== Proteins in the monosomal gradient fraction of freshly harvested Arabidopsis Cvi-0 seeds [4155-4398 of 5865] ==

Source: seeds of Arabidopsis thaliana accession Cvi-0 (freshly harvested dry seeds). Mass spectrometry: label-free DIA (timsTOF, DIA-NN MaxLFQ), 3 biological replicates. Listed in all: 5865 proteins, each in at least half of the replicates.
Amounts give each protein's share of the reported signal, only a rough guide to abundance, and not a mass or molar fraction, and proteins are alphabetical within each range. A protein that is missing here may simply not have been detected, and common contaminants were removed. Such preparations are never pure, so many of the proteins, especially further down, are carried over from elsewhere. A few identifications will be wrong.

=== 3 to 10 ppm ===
- 4CL2 – 4-coumarate--CoA ligase 2
- AAAS – Aladin
- ABC1K1 – Protein ACTIVITY OF BC1 COMPLEX KINASE 1, chloroplastic
- ABCB27 – ABC transporter B family member 27
- ACA7/ACA2 – Putative calcium-transporting ATPase 7, plasma membrane-type
- ACX1.2 – Putative peroxisomal acyl-coenzyme A oxidase 1.2
- ADT3 – Arogenate dehydratase 3, chloroplastic
- AERO1 – Endoplasmic reticulum oxidoreductin-1
- AHA11 – ATPase 11, plasma membrane-type
- AHL – 3',5'-bisphosphate nucleotidase AHL
- ALY4 – THO complex subunit 4D
- AMI1 – Amidase 1
- AN – C-terminal binding protein AN
- APC1 – Anaphase-promoting complex subunit 1
- APUM23 – Pumilio homolog 23
- ARC6 – Protein ACCUMULATION AND REPLICATION OF CHLOROPLASTS 6, chloroplastic
- At1g03440 – Leucine-rich repeat (LRR) family protein
- At1g04200 – Dymeclin
- AT1G08040.1 – Putative storage protein
- At1g09150 – Pseudouridine synthase and archaeosine transglycosylase (PUA) domain-containing protein
- At1g17010 – 2-oxoglutarate (2OG) and Fe(II)-dependent oxygenase superfamily protein
- At1g22800 – Putative methyltransferase At1g22800, mitochondrial
- At1g22930 – T-complex protein 11
- At1g22970 – At1g22970/F19G10_8
- At1g27090 – Glycine-rich protein
- At1g27430 – GYF domain-containing protein
- At1g43860 – At1g43860
- At1g53710 – Calcineurin-like metallo-phosphoesterase superfamily protein
- At1g64760 – Glucan endo-1,3-beta-glucosidase 8
- At1g65720 – At1g65720/F1E22_13
- At1g71250 – GDSL esterase/lipase At1g71250
- At1g71790 – F-actin-capping protein subunit beta
- At1g75680 – Endoglucanase 10
- At1g77550 – At1g77550
- At1g78040 – Allergen, putative
- At2g03640 – Nuclear transport factor 2 (NTF2) family protein with RNA binding (RRM-RBD-RNP motifs) domain-containing protein
- At2g04740 – BTB/POZ domain-containing protein At2g04740
- At2g25310 – ER membrane protein complex subunit-like protein (DUF2012)
- At2g25670 – Expressed protein
- At2g26230 – Uricase
- At2g26730 – Probable inactive receptor kinase At2g26730
- At2g42975 – Myosin-G heavy chain-like protein
- At2g46560 – Transducin family protein / WD-40 repeat family protein
- At3g01590 – glucose-6-phosphate 1-epimerase
- At3g02320 – tRNA (guanine(26)-N(2))-dimethyltransferase 2
- At3g02880 – Probable inactive receptor kinase At3g02880
- At3g13845 – At3g13845
- At3g15410 – Leucine-rich repeat (LRR) family protein
- At3g15610 – Serine-threonine kinase receptor-associated protein
- At3g19000 – 2-oxoglutarate (2OG) and Fe(II)-dependent oxygenase superfamily protein
- At3g20170 – ARM repeat superfamily protein
- At3g21140 – Pyridoxamine 5'-phosphate oxidase family protein
- At3g21360 – Clavaminate synthase-like protein At3g21360
- At3g22520 – Spindle assembly abnormal protein
- At3g27390 – Uncharacterized membrane protein At3g27390
- At3g27610 – At3g27610
- At3g28270 – UPF0496 protein At3g28270
- At3g50940 – AAA-ATPase At3g50940
- At3g62310 – Probable pre-mRNA-splicing factor ATP-dependent RNA helicase DEAH2
- At3g63000 – NPL4-like protein 1
- At4g01860 – At4g01860
- At4g04670 – tRNA wybutosine-synthesizing protein 2/3/4
- At4g12230 – Maspardin
- At4g22530 – S-adenosyl-L-methionine-dependent methyltransferases superfamily protein
- At4g28260 – Acyl-UDP-N-acetylglucosamine O-acyltransferase
- At4g28400/PPC3-1.2 – Probable protein phosphatase 2C 58
- At4g33110 – S-adenosyl-L-methionine-dependent methyltransferases superfamily protein
- At4g33625 – At4g33625
- At4g36680 – Small ribosomal subunit protein mL103 (rPPR7)
- At5g10050 – At5g10050
- At5g11330 – At5g11330
- At5g11770 – NADH dehydrogenase [ubiquinone] iron-sulfur protein 7, mitochondrial
- At5g15680 – ARM repeat superfamily protein
- At5g15870 – glucan endo-1,3-beta-D-glucosidase
- At5g15880 – At5g15880
- At5g16810 – Protein kinase superfamily protein
- At5g20600 – AT5g20600/F7C8_190
- At5g27410 – Branched-chain-amino-acid aminotransferase-like protein 2
- At5g41870 – At5g41870
- At5g56730 – Zinc protease PQQL-like
- At5g58950 – At5g58950
- At5g66430 – S-adenosyl-L-methionine-dependent methyltransferases superfamily protein
- ATO – Splicing factor SF3a60 homolog
- ATRADA – DNA repair protein RadA-like protein
- ATRPAC42 – DNA-directed RNA polymerase family protein
- ATSEC23E – Protein transport protein SEC23
- AXS1 – UDP-D-apiose/UDP-D-xylose synthase 1
- BSK3 – Serine/threonine-protein kinase BSK3
- CGL20B – Uncharacterized protein At3g24506
- CJD1 – Protein CHLOROPLAST J-LIKE DOMAIN 1, chloroplastic
- CLMP1 – Protein CLMP1
- CNX2 – GTP 3',8-cyclase, mitochondrial
- COI1 – Coronatine-insensitive protein 1
- CPK1 – Calcium-dependent protein kinase 1
- CPK4 – Calcium-dependent protein kinase 4
- CPP1 – Protein CHAPERONE-LIKE PROTEIN OF POR1, chloroplastic
- CRWN3 – Protein CROWDED NUCLEI 3
- CRWN4 – Protein CROWDED NUCLEI 4
- CRY2 – Cryptochrome-2
- CSLE1 – Cellulose synthase-like protein E1
- CTF2B – FAD/NAD(P)-binding oxidoreductase family protein
- CUV – Pre-mRNA-splicing factor ATP-dependent RNA helicase DEAH7
- CYP21-3 – Peptidyl-prolyl cis-trans isomerase CYP21-3, mitochondrial
- CYP705A4 – Cytochrome P450, family 705, subfamily A, polypeptide 4
- CYP71A19 – Cytochrome P450 71A19
- CYP72A11 – Cytochrome P450 72A11
- CYP72A13 – Cytochrome P450 72A13
- CYP76C1 – Cytochrome P450 76C1
- CYP76C2 – Cytochrome P450 76C2
- CYP77A6 – At3g10570
- DAP2 – aspartyl aminopeptidase
- DBR1 – Lariat debranching enzyme
- DCP5 – Protein decapping 5
- DHS – Deoxyhypusine synthase
- DTX1 – Protein DETOXIFICATION 1
- DXR – 1-deoxy-D-xylulose 5-phosphate reductoisomerase, chloroplastic
- ECT2 – YTH domain-containing protein ECT2
- ELP4 – Elongator complex protein 4
- EMB1187 – Probable ethanolamine kinase
- EMB140 – EMBRYO DEFECTIVE 140
- EMB2785 – Elongation factor family protein
- EXL4 – Protein EXORDIUM-like 4
- EXO70D3 – Exocyst subunit Exo70 family protein
- F20M13.200 – Choline transporter-like protein
- F22G10.1 – K+-H+ exchange-like protein
- F28O9.70 – At3g57220
- FH – Frataxin, mitochondrial
- FKBP20-2 – Peptidyl-prolyl cis-trans isomerase FKBP20-2, chloroplastic
- FKBP65 – Peptidyl-prolyl cis-trans isomerase FKBP65
- FLN2 – Fructokinase-like 2, chloroplastic
- FLU – Protein FLUORESCENT IN BLUE LIGHT, chloroplastic
- FTSHI5 – Probable inactive ATP-dependent zinc metalloprotease FTSHI 5, chloroplastic
- GASA3 – Gibberellin-regulated protein 3
- GAT1 – Thioredoxin M3, chloroplastic
- GATB – Glutamyl-tRNA(Gln) amidotransferase subunit B, chloroplastic/mitochondrial
- GC2 – Golgin candidate 2
- GCL2 – LanC-like protein GCL2
- GEBPL – GLABROUS1 enhancer-binding protein-like
- GSTF5 – Glutathione S-transferase F5
- GT15 – Probable xyloglucan galactosyltransferase GT15
- GTG2 – GPCR-type G protein 2
- GWD1 – Alpha-glucan water dikinase 1, chloroplastic
- HDT2 – Histone deacetylase HDT2
- HIRA – Protein HIRA
- HY5 – Transcription factor HY5
- IAN9 – Immune-associated nucleotide-binding protein 9
- ICMTB – Protein-S-isoprenylcysteine O-methyltransferase B
- IRP1 – AT3g07170/T1B9_17
- LCAT4 – Lecithin-cholesterol acyltransferase-like 4
- LETM1 – Mitochondrial proton/calcium exchanger protein
- LIP2 – Triacylglycerol lipase 2
- LRS1 – AT3g05090/T12H1_5
- LRX3 – Leucine-rich repeat extensin-like protein 3
- LSG1-2 – GTPase LSG1-2
- MAN2 – Mannan endo-1,4-beta-mannosidase 2
- MAP65-1 – 65-kDa microtubule-associated protein 1
- MDK4.12 – Cotton fiber expressed protein 1-like protein
- MFP1 – MAR-binding filament-like protein 1
- MKD15.20 – AT5g23340/MKD15_20
- MMS19 – MMS19 nucleotide excision repair protein homolog
- MNC6.16 – At5g53620
- MNJ8.130 – ZPR1 zinc-finger domain protein
- MON1 – Vacuolar fusion protein MON1 homolog
- MPK3 – Mitogen-activated protein kinase 3
- MPK6 – Mitogen-activated protein kinase 6
- MSL9 – Mechanosensitive ion channel protein 9
- MZN1.9 – AT5g58640/mzn1_90
- NAA25 – N-terminal acetyltransferase B complex auxiliary subunit NAA25
- ND1 – NADH-ubiquinone oxidoreductase chain 1
- NFYC9 – Nuclear transcription factor Y subunit C-9
- NRAMP6 – Metal transporter Nramp6
- NRPC1 – DNA-directed RNA polymerase III subunit 1
- OFUT27 – O-fucosyltransferase 27
- OM47 – AT3g27930/K24A2_2
- OMA1 – Mitochondrial metalloendopeptidase OMA1
- PAE10/PAE12 – Pectin acetylesterase 10
- PAWH2 – Tryptophan RNA-binding attenuator protein-like protein
- PDS5D – Sister chromatid cohesion protein PDS5 homolog D
- PDS5E – Sister chromatid cohesion protein PDS5 homolog E
- PER34 – Peroxidase 34
- PES – Pescadillo homolog
- PEX5 – Peroxisome biogenesis protein 5
- PEX7 – Peroxisome biogenesis protein 7
- PFK4 – ATP-dependent 6-phosphofructokinase 4, chloroplastic
- PHF1 – SEC12-like protein 1
- PIRL9 – Plant intracellular Ras-group-related LRR protein 9
- PME44 – Probable pectinesterase/pectinesterase inhibitor 44
- PNG1 – Peptide-N(4)-(N-acetyl-beta-glucosaminyl)asparagine amidase
- PP4R2L – Serine/threonine-protein phosphatase 4 regulatory subunit-like protein
- PPX1 – Serine/threonine-protein phosphatase PP-X isozyme 1
- PUB44 – U-box domain-containing protein 44
- PVA22 – Vesicle-associated protein 2-2
- QQT2 – GPN-loop GTPase QQT2
- RABC2B – Ras-related protein RABC2b
- RBL – Protein REBELOTE
- RBL20 – Rhomboid-like protein 20
- RBR1 – Retinoblastoma-related protein 1
- RNU1 – U1 small nuclear ribonucleoprotein 70 kDa
- RPT4A – 26S proteasome regulatory subunit 10B homolog A
- S-ACP-DES6 – Stearoyl-[acyl-carrier-protein] 9-desaturase 6, chloroplastic
- SAD2 – Importin beta-like SAD2
- SAFE1 – Rubisco methyltransferase family protein
- SAT32 – Interferon-related developmental regulator family protein / IFRD protein family
- SBE2.1 – 1,4-alpha-glucan-branching enzyme 2-1, chloroplastic/amyloplastic
- SCC2 – Sister chromatid cohesion protein SCC2
- SDH7B – Succinate dehydrogenase subunit 7B, mitochondrial
- SDJ2 – Chaperone DnaJ-domain superfamily protein
- SG1 – protein SLOW GREEN 1, chloroplastic
- SH3P1 – SH3 domain-containing protein 1
- SKIP – SNW/SKI-interacting protein
- SOQ1 – Protein SUPPRESSOR OF QUENCHING 1, chloroplastic
- SOT11 – Cytosolic sulfotransferase 11
- SPT16 – FACT complex subunit SPT16
- SRT2 – NAD-dependent protein deacylase SRT2
- SS1 – Starch synthase 1, chloroplastic/amyloplastic
- STKL1 – Transcription factor STKL1
- SWAP1 – SUPPRESSOR-OF-WHITE-APRICOT/SURP RNA-binding domain containing protein 1
- SWI3D – SWI/SNF complex subunit SWI3D
- SYP132 – Syntaxin-132
- SYP21 – Syntaxin-21
- SYP81 – Syntaxin-81
- T1B9.16 – GPI transamidase component PIG-S-like protein
- TAF5 – Transcription initiation factor TFIID subunit 5
- TBL24 – Protein trichome birefringence-like 24
- TENA_E – Bifunctional TENA-E protein
- TFCB – Tubulin-folding cofactor B
- TGD4 – Protein TRIGALACTOSYLDIACYLGLYCEROL 4, chloroplastic
- TGG2 – Myrosinase 2
- THO6 – THO complex subunit 6
- TIM50 – Mitochondrial import inner membrane translocase subunit TIM50
- TIO – Serine/threonine-protein kinase TIO
- TOL3 – TOM1-like protein 3
- TOZ – Protein TORMOZ EMBRYO DEFECTIVE
- TPS09 – Terpenoid synthase 9
- TUBB9 – Tubulin beta-9 chain
- UGE1 – Bifunctional UDP-glucose 4-epimerase and UDP-xylose 4-epimerase 1
- UGE4 – UDP-glucose 4-epimerase 4
- UGT73C3 – UDP-glycosyltransferase 73C3
- UGT78D2 – Flavonol 3-O-glucosyltransferase
- UKL3 – Uridine kinase-like protein 3
- UPF2 – Regulator of nonsense transcripts UPF2
- UPL4 – E3 ubiquitin-protein ligase UPL4
- VPS25 – Vacuolar protein sorting-associated protein 25
- XXT4 – Xyloglucan 6-xylosyltransferase 4